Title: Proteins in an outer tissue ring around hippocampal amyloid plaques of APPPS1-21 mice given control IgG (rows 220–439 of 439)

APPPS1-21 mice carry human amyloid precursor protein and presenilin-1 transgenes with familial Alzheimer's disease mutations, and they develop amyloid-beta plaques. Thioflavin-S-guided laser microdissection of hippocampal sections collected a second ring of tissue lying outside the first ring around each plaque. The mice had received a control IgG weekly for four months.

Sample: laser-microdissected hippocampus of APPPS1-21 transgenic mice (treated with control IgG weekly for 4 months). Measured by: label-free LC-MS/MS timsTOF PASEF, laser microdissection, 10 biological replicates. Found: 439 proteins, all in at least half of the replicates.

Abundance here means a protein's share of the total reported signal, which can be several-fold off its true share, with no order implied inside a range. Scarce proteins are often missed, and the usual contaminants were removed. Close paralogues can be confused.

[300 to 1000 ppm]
gene	name
Aak1	AP2-associated protein kinase 1
Abi1	Abl interactor 1
Adam22	Disintegrin and metalloproteinase domain-containing protein 22
Arfgap1	ADP-ribosylation factor GTPase-activating protein 1
Atp5pf	ATP synthase peripheral stalk subunit F6, mitochondrial
Atp6v0a1	V-type proton ATPase 116 kDa subunit a 1
Atp6v0d1	V-type proton ATPase subunit d 1
Baiap2	BAR/IMD domain-containing adapter protein 2
Cct3	T-complex protein 1 subunit gamma
Cct5	T-complex protein 1 subunit epsilon
Cox6c	Cytochrome c oxidase subunit 6C
Dmxl2	DmX-like protein 2
Fabp3	Fatty acid-binding protein, heart
Fasn	Fatty acid synthase
Gls	Glutaminase kidney isoform, mitochondrial
Gnas	Guanine nucleotide-binding protein G(s) subunit alpha isoforms short
Hsp90aa1	Heat shock protein HSP 90-alpha
Hspa4	Heat shock 70 kDa protein 4
Hsph1	Heat shock protein 105 kDa
Ndufs2	NADH dehydrogenase [ubiquinone] iron-sulfur protein 2, mitochondrial
Oxct1	Succinyl-CoA:3-ketoacid coenzyme A transferase 1, mitochondrial
Pacsin1	Protein kinase C and casein kinase substrate in neurons protein 1
Pdhb	Pyruvate dehydrogenase E1 component subunit beta, mitochondrial
Pfkl	ATP-dependent 6-phosphofructokinase, liver type
Rpl31	Large ribosomal subunit protein eL31
Sh3glb2	Endophilin-B2
Snap25	Synaptosomal-associated protein 25
Sncb	Beta-synuclein
Tmod2	Tropomodulin-2
Tpi1	Triosephosphate isomerase
Tubb5	Tubulin beta-5 chain
Uqcrc2	Cytochrome b-c1 complex subunit 2, mitochondrial
Vtn	Vitronectin

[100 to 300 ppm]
gene	description
Abat	4-aminobutyrate aminotransferase, mitochondrial
Acly	ATP-citrate synthase
Aco2	Aconitate hydratase, mitochondrial
Actg2/Acta1/Actc1/…	Actin, gamma-enteric smooth muscle
Adam23	Disintegrin and metalloproteinase domain-containing protein 23
Aldh5a1	Succinate-semialdehyde dehydrogenase, mitochondrial
Ap2s1	AP-2 complex subunit sigma
Atp5mg	ATP synthase F(0) complex subunit g, mitochondrial
Bin1	Myc box-dependent-interacting protein 1
Bsg	Basigin
Capza2	F-actin-capping protein subunit alpha-2
Capzb	F-actin-capping protein subunit beta
Cct2	T-complex protein 1 subunit beta
Cct6a	T-complex protein 1 subunit zeta
Cct7	T-complex protein 1 subunit eta
Cct8	T-complex protein 1 subunit theta
Cdh2	Cadherin-2
Ckb	Creatine kinase B-type
Cops8	COP9 signalosome complex subunit 8
Ctnna2	Catenin alpha-2
Cttn	Src substrate cortactin
Cyb5r3	NADH-cytochrome b5 reductase 3
Cyfip2/Cyfip1	Cytoplasmic FMR1-interacting protein 2
Ddah1	N(G),N(G)-dimethylarginine dimethylaminohydrolase 1
Dlg4	Disks large homolog 4
Dnm2	Dynamin-2
Epb41l3	Band 4.1-like protein 3
Etfb	Electron transfer flavoprotein subunit beta
Faah	Fatty-acid amide hydrolase 1
Fscn1	Fascin
Gad1/Gad2	Glutamate decarboxylase 1
Gda	Guanine deaminase
Gdi2	Rab GDP dissociation inhibitor beta
Gnaq	Guanine nucleotide-binding protein G(q) subunit alpha
Gprin1	G protein-regulated inducer of neurite outgrowth 1
Grm3	Metabotropic glutamate receptor 3
Hnrnpa1	Heterogeneous nuclear ribonucleoprotein A1
Hnrnpk	Heterogeneous nuclear ribonucleoprotein K
Hspd1	60 kDa heat shock protein, mitochondrial
Iars2	Isoleucine--tRNA ligase, mitochondrial
Immt	MICOS complex subunit Mic60
Iqsec1	IQ motif and SEC7 domain-containing protein 1
Kbtbd11	Kelch repeat and BTB domain-containing protein 11
Lrrc7	Leucine-rich repeat-containing protein 7
Mapre3	Microtubule-associated protein RP/EB family member 3
Mapt	Microtubule-associated protein tau
Nckap1	Nck-associated protein 1
Ncl	Nucleolin
Ndufa6	NADH dehydrogenase [ubiquinone] 1 alpha subcomplex subunit 6
Ndufs4	NADH dehydrogenase [ubiquinone] iron-sulfur protein 4, mitochondrial
Ndufs7	NADH dehydrogenase [ubiquinone] iron-sulfur protein 7, mitochondrial
Nrxn1	Neurexin-1
Ogdh	2-oxoglutarate dehydrogenase complex component E1
Pabpc1	Polyadenylate-binding protein 1
Pc	Pyruvate carboxylase, mitochondrial
Pebp1	Phosphatidylethanolamine-binding protein 1
Pfkm	ATP-dependent 6-phosphofructokinase, muscle type
Pfkp	ATP-dependent 6-phosphofructokinase, platelet type
Pgam1	Phosphoglycerate mutase 1
Phgdh	D-3-phosphoglycerate dehydrogenase
Plcb1	1-phosphatidylinositol 4,5-bisphosphate phosphodiesterase beta-1
Prkcb	Protein kinase C beta type
Prrt2	Proline-rich transmembrane protein 2
Psma2	Proteasome subunit alpha type-2
Purb	Transcriptional regulator protein Pur-beta
Qdpr	Dihydropteridine reductase
Rpl7a	Large ribosomal subunit protein eL8
Rtn1	Reticulon-1
Rtn3	Reticulon-3
Ryr2	Ryanodine receptor 2
Sar1a	Small COPII coat GTPase SAR1A
Septin3	Neuronal-specific septin-3
Septin5	Septin-5
Septin6	Septin-6
Septin7	Septin-7
Slc25a22	Mitochondrial glutamate carrier 1
Srcin1	SRC kinase signaling inhibitor 1
Stmn2/Stmn1	Stathmin-2
Tkt	Transketolase
Tln1	Talin-1
Tufm	Elongation factor Tu, mitochondrial
Ube2l3	Ubiquitin-conjugating enzyme E2 L3
Ube2n	Ubiquitin-conjugating enzyme E2 N
Ugp2	UTP--glucose-1-phosphate uridylyltransferase
Wdr1	WD repeat-containing protein 1
Ywhab	14-3-3 protein beta/alpha
Ywhae	14-3-3 protein epsilon
Ywhaq	14-3-3 protein theta

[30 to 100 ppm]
gene	description
Actn1	Alpha-actinin-1
Adh5/Adh7	Alcohol dehydrogenase class-3
Agap3	Arf-GAP with GTPase, ANK repeat and PH domain-containing protein 3
Aifm1	Apoptosis-inducing factor 1, mitochondrial
Ank3	Ankyrin-3
Armc10	Armadillo repeat-containing protein 10
Atp5pb	ATP synthase peripheral stalk subunit b, mitochondrial
Bdh1	D-beta-hydroxybutyrate dehydrogenase, mitochondrial
Ca2	Carbonic anhydrase 2
Cacnb4	Voltage-dependent L-type calcium channel subunit beta-4
Cadm1	Cell adhesion molecule 1
Cand1	Cullin-associated NEDD8-dissociated protein 1
Cd81	CD81 antigen
Ddx5	Probable ATP-dependent RNA helicase DDX5
Dpp6	A-type potassium channel modulatory protein DPP6
Dpysl3	Dihydropyrimidinase-related protein 3
Dsp	Desmoplakin
Echs1	Enoyl-CoA hydratase, mitochondrial
Eif4a1	Eukaryotic initiation factor 4A-I
Eif4h	Eukaryotic translation initiation factor 4H
Flot2	Flotillin-2
Gpm6a	Neuronal membrane glycoprotein M6-a
H1-4	Histone H1.4
Hadha	Trifunctional enzyme subunit alpha, mitochondrial
Hepacam	Hepatic and glial cell adhesion molecule
Idh3g	Isocitrate dehydrogenase [NAD] subunit gamma 1, mitochondrial
Igsf8	Immunoglobulin superfamily member 8
Itsn2/Itsn1	Intersectin-2
Kcnab2	Voltage-gated potassium channel subunit beta-2
Klc2/Klc4	Kinesin light chain 2
Lcp1	Plastin-2
Matr3	Matrin-3
Mpp2	MAGUK p55 subfamily member 2
Ndufc2	NADH dehydrogenase [ubiquinone] 1 subunit C2
Necap1	Adaptin ear-binding coat-associated protein 1
Nrcam	Neuronal cell adhesion molecule
Ntrk2	BDNF/NT-3 growth factors receptor
Ogt	UDP-N-acetylglucosamine--peptide N-acetylglucosaminyltransferase 110 kDa subunit
Opa1	Dynamin-like GTPase OPA1, mitochondrial
P4hb	Protein disulfide-isomerase
Park7	Parkinson disease protein 7 homolog
Pclo	Protein piccolo
Pdia3	Protein disulfide-isomerase A3
Pdia6	Protein disulfide-isomerase A6
Pip5k1c	Phosphatidylinositol 4-phosphate 5-kinase type-1 gamma
Psd3	PH and SEC7 domain-containing protein 3
Ptpa	Serine/threonine-protein phosphatase 2A activator
Rad23b	UV excision repair protein RAD23 homolog B
Rapgef2	Rap guanine nucleotide exchange factor 2
Rpsa	Small ribosomal subunit protein uS2
Sdcbp	Syntenin-1
Septin11	Septin-11
Sfxn3/Sfxn1	Sideroflexin-3
Slc12a2	Solute carrier family 12 member 2
Slc4a4	Electrogenic sodium bicarbonate cotransporter 1
Smpd3	Sphingomyelin phosphodiesterase 3
Suclg1	Succinate--CoA ligase [ADP/GDP-forming] subunit alpha, mitochondrial
Tnik	Traf2 and NCK-interacting protein kinase
Tpm3	Tropomyosin alpha-3 chain
Vat1	Synaptic vesicle membrane protein VAT-1 homolog
Wasl	Actin nucleation-promoting factor WASL
Wdr7	WD repeat-containing protein 7
Yars1	Tyrosine--tRNA ligase, cytoplasmic

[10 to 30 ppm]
gene	protein name
Actr3b	Actin-related protein 3B
Ap3d1	AP-3 complex subunit delta-1
Ap3m2/Ap3m1	AP-3 complex subunit mu-2
Atp6v1f	V-type proton ATPase subunit F
Cend1	Cell cycle exit and neuronal differentiation protein 1
Ctnna1	Catenin alpha-1
Dlg1	Disks large homolog 1
Exog	Nuclease EXOG, mitochondrial
Gabrg2	Gamma-aminobutyric acid receptor subunit gamma-2
Gria2	Glutamate receptor 2
Gsk3a	Glycogen synthase kinase-3 alpha
Gsk3b	Glycogen synthase kinase-3 beta
Hspg2	Basement membrane-specific heparan sulfate proteoglycan core protein
L1cam	Neural cell adhesion molecule L1
Letm1	Mitochondrial proton/calcium exchanger protein
Lrp1	Prolow-density lipoprotein receptor-related protein 1
Macf1	Microtubule-actin cross-linking factor 1, isoforms 1/2/3/4
Nbea	Neurobeachin
Ndufb5	NADH dehydrogenase [ubiquinone] 1 beta subcomplex subunit 5, mitochondrial
Ntm	Neurotrimin
Pdxk	Pyridoxal kinase
Phb1	Prohibitin 1
Psmc1	26S proteasome regulatory subunit 4
Sbf1	Myotubularin-related protein 5
Slc3a2	Amino acid transporter heavy chain SLC3A2
Syncrip	Heterogeneous nuclear ribonucleoprotein Q
Syt3	Synaptotagmin-3
Tom1l2	TOM1-like protein 2
Trim2	Tripartite motif-containing protein 2

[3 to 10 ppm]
gene	name
Copb1	Coatomer subunit beta
Dnajc11	DnaJ homolog subfamily C member 11
Gria1	Glutamate receptor 1
Grin2b	Glutamate receptor ionotropic, NMDA 2B
Lrpprc	Leucine-rich PPR motif-containing protein, mitochondrial
Myh10	Myosin-10

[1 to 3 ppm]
gene	description
Etfa	Electron transfer flavoprotein subunit alpha, mitochondrial